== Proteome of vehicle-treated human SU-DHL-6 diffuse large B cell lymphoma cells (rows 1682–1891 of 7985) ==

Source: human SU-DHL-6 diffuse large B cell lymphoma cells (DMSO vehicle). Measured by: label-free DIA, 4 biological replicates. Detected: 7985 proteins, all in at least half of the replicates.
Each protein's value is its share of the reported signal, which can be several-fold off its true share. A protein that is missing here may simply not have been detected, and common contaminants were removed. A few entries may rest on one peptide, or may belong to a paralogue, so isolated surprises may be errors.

POLR2C: 67 ppm; NUFIP2: 67 ppm; TPMT: 67 ppm; MAGT1: 67 ppm; PPT1: 67 ppm; TRMT6: 67 ppm; TBL3: 67 ppm; AKAP8: 67 ppm; STX4: 67 ppm; DTX3L: 67 ppm; OPA1: 66 ppm; TPM1: 66 ppm.
TERF2IP: 66 ppm; MAP2K1: 66 ppm; BUD31: 66 ppm; SLC38A5: 66 ppm; PNPO: 66 ppm; MRPL9: 66 ppm; SERINC5: 66 ppm; NUP210: 66 ppm; HSPA14: 66 ppm; UGGT1: 66 ppm; TWF2: 66 ppm; ERLIN1: 66 ppm.
CUL2: 66 ppm; STAP1: 66 ppm; DDX51: 66 ppm; STK39: 66 ppm; POLE: 65 ppm; GTF2F1: 65 ppm; DHX16: 65 ppm; DIP2C: 65 ppm; SORL1: 65 ppm; CPSF1: 65 ppm; AP1G2: 65 ppm; SPCS2: 65 ppm.
RAB3GAP1: 65 ppm; SLTM: 65 ppm; SUPT6H: 65 ppm; CYC1: 65 ppm; SAFB2: 65 ppm; RELA: 65 ppm; BTF3L4: 65 ppm; CCAR1: 65 ppm; GFUS: 65 ppm; NCAPG2: 65 ppm; EIF3M: 65 ppm; RNASEH2A: 65 ppm.
SLC38A2: 65 ppm; NUP58: 65 ppm; HAUS2: 65 ppm; DAGLB: 65 ppm; IRF2BP2: 64 ppm; REPS1: 64 ppm; NDUFB10: 64 ppm; BLTP2: 64 ppm; UQCRB: 64 ppm; GEMIN5: 64 ppm; CDC40: 64 ppm; PPP1R14B: 64 ppm.
TSNAX: 63 ppm; AKR7A2: 63 ppm; GGCT: 63 ppm; LYPLA2: 63 ppm; EML4: 63 ppm; RFK: 63 ppm; RALGAPA2: 63 ppm; NIPSNAP3A: 63 ppm; OCIAD1: 63 ppm; ATP6V1C1: 63 ppm; DDX47: 63 ppm; BAZ1B: 63 ppm.
NRBP1: 63 ppm; SRI: 63 ppm; TACO1: 63 ppm; SMARCC1: 62 ppm; SPAST: 62 ppm; RRBP1: 62 ppm; CUL4B: 62 ppm; ATG3: 62 ppm; NT5C2: 62 ppm; NIPSNAP1: 62 ppm; MPST: 62 ppm; PITRM1: 62 ppm.
RAP2B: 62 ppm; RAVER1: 62 ppm; ATP2B4: 62 ppm; CCDC86: 62 ppm; POLR2A: 62 ppm; ZRANB2: 62 ppm; ARHGAP45: 62 ppm; LACTB2: 62 ppm; LSM14B: 62 ppm; SLC25A4: 62 ppm; SRPRB: 62 ppm; PTPN1: 62 ppm.
DDX27: 62 ppm; CHERP: 62 ppm; MRM1: 62 ppm; TFAM: 62 ppm; OAT: 61 ppm; CASP8: 61 ppm; ZC3H14: 61 ppm; DCAF13: 61 ppm; MCCC2: 61 ppm; IRAG2: 61 ppm; CHMP4A: 61 ppm; PMPCA: 61 ppm.
TMEM205: 61 ppm; MRPS9: 61 ppm; OXA1L: 61 ppm; MAP2K4: 61 ppm; USP39: 61 ppm; COPS5: 61 ppm; CDCA5: 61 ppm; VPS4A: 61 ppm; DDAH2: 61 ppm; PHRF1: 60 ppm; DNM1L: 60 ppm; PPP6R1: 60 ppm.
MORF4L1: 60 ppm; CCDC6: 60 ppm; TAP2: 60 ppm; SEC23A: 60 ppm; PTBP3: 60 ppm; GNB4: 60 ppm; EHD1: 60 ppm; NDUFA13: 60 ppm; PAF1: 60 ppm; RBM27: 60 ppm; ZCCHC8: 60 ppm; LSM3: 60 ppm.
PELP1: 60 ppm; DPM1: 60 ppm; CLPP: 60 ppm; NXF1: 60 ppm; RPAP3: 60 ppm; NAMPT: 60 ppm; KLHDC4: 60 ppm; CLSTN1: 60 ppm; FIP1L1: 60 ppm; DDX20: 60 ppm; SDCBP: 60 ppm; PYCR1: 60 ppm.
SMNDC1: 60 ppm; CSRP1: 59 ppm; TAOK3: 59 ppm; TBRG4: 59 ppm; GNAS: 59 ppm; UTP6: 59 ppm; TMED3: 59 ppm; KNL1: 59 ppm; MIA2: 59 ppm; NELFCD: 59 ppm; TUBA1A: 59 ppm; UBASH3B: 59 ppm.
PHIP: 59 ppm; SMARCB1: 59 ppm; CYB5R1: 59 ppm; NOC4L: 59 ppm; MCCC1: 59 ppm; TMCO1: 59 ppm; NDUFB7: 59 ppm; PPP1R21: 59 ppm; ATP5MF: 59 ppm; OGA: 58 ppm; NOMO1: 58 ppm; RRP9: 58 ppm.
SYNGR2: 58 ppm; DDX56: 58 ppm; MRPL20: 58 ppm; TCF25: 58 ppm; POLB: 58 ppm; PDXP: 58 ppm; FLOT1: 58 ppm; THOC7: 58 ppm; CUL4A: 58 ppm; POLR2F: 58 ppm; C11orf98: 58 ppm; FAM3C: 58 ppm.
CIRBP: 58 ppm; SEL1L: 58 ppm; CWC22: 58 ppm; CCDC22: 57 ppm; BCAT2: 57 ppm; SEC24C: 57 ppm; CD38: 57 ppm; SLC25A22: 57 ppm; FANCD2: 57 ppm; PLAA: 57 ppm; TRIP13: 57 ppm; PLD4: 57 ppm.
CNNM3: 57 ppm; PPP1R7: 57 ppm; SDF2L1: 57 ppm; KPNA1: 57 ppm; WRNIP1: 57 ppm; RPP30: 57 ppm; SLC35F6: 57 ppm; EXOSC10: 57 ppm; PXK: 57 ppm; TTYH3: 57 ppm; UBE2H: 57 ppm; GATAD2B: 57 ppm.
ALDH6A1: 57 ppm; ELP6: 57 ppm; NUSAP1: 57 ppm; DDRGK1: 57 ppm; TP53RK: 57 ppm; ZC3H11A: 57 ppm.